== adh, Alcohol dehydrogenase in Staphylococcus aureus [Q2G0G1] ==

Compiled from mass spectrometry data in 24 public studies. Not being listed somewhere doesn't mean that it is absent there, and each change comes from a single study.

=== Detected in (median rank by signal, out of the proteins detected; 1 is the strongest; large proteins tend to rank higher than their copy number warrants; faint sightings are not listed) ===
  cultured cells; rank 160 of 1400 (19 studies, middle half 52 to 440)
  abscess interface (Mus musculus with Staphylococcus aureus); rank 530 of 2200 (1 study)
  kidney abscess (Mus musculus with Staphylococcus aureus); rank 710 of 2100 (1 study)

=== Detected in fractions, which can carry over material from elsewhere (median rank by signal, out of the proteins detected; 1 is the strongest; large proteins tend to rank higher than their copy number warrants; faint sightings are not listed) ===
  cultured cells, culture medium; rank 75 of 550 (2 studies, 46 to 100)
  cultured cells, cell surface; rank 87 of 560 (3 studies, 56 to 160)

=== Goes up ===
  Staphylococcus aureus strain BPH2760 cultured cells | pooled human serum (2 h) vs RPMI 1640 medium (2 h) | 1.9-fold (n=6)
  Staphylococcus aureus cultures exposed to acidic DMEM | pknB deletion vs wild type | 1.6-fold (n=4)
  ciprofloxacin-resistant Staphylococcus aureus (strain NCTC 8325 background) | A549 cell infection environment vs TSB medium | 51-fold (n=3)
  ciprofloxacin-sensitive Staphylococcus aureus (strain NCTC 8325 background) | A549 cell infection environment vs TSB medium | 63-fold (n=3)
  Staphylococcus aureus USA300 JE2 strains grown in Mueller-Hinton broth | monensin-resistant mutant 2 vs susceptible parent strain | 1.7-fold (n=2)
  Staphylococcus aureus USA300 JE2 strains grown in Mueller-Hinton broth | monensin-resistant mutant 3 vs susceptible parent strain | 5.8-fold (n=2)
  Staphylococcus aureus USA300 JE2 strains grown in Mueller-Hinton broth | monensin-resistant mutant 4 vs susceptible parent strain | 11-fold (n=2)
  cells of Staphylococcus aureus USA300 LAC grown in TSB | 6 h vs 3 h of growth | 2-fold (n=4)
  cells of Staphylococcus aureus USA300 LAC grown in TSB | 16 h vs 3 h of growth | 2.9-fold (n=4)
  secreted proteins from Staphylococcus aureus USA300 LAC cultures grown in TSB | 6 h vs 3 h of growth | 2.3-fold (n=4)
  Staphylococcus aureus JE2 (MRSA) cultures grown on agar | growth in milk vs growth on bovine serum | 3-fold (n=5)

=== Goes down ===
  secreted proteins (TCA-precipitated culture supernatant) of Staphylococcus aureus USA300 LAC grown in TSB for 5 h | xdrA mutant vs wild type, mid-exponential phase (5 h) | 1.8-fold (n=3)
  Staphylococcus aureus NCTC 8325 cultures in exponential growth phase | 3.13 µM I16 vs DMSO, exponential phase | 2-fold (n=3)
  Staphylococcus aureus NCTC 8325 cultures in stationary growth phase | 3.13 µM I16 vs DMSO, stationary phase | 3-fold (n=3)
  Staphylococcus aureus USA300 LAC wild-type cells grown in TSB | 500 µM 2,2-dipyridyl (6 h) vs untreated | 4.8-fold (n=3)
  Staphylococcus aureus USA300 Lac (JE2) cells | 6 µM L15 (5 h) vs DMSO | 1.6-fold (n=4)
  Staphylococcus aureus JE2 (MRSA) cultures grown on agar | growth on bovine serum vs growth on BHI | 28-fold (n=5)
  Staphylococcus aureus JE2 (MRSA) cultures grown on agar | growth in milk vs growth on BHI | 9.9-fold (n=5)

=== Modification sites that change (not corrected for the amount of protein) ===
  S73 phosphorylation (Q2G0G1): Staphylococcus aureus NCTC 8325 cells | acidic pH 5.5 vs pH 7.4, wild type | 2.1-fold lower (n=4)
  T237 phosphorylation (Q2G0G1): Staphylococcus aureus cultures exposed to acidic DMEM | stp deletion vs wild type | 1.7-fold lower (n=4)
  T242 phosphorylation (Q2G0G1): Staphylococcus aureus NCTC 8325 cells | acidic pH 5.5 vs pH 7.4, wild type | 3.2-fold lower (n=4)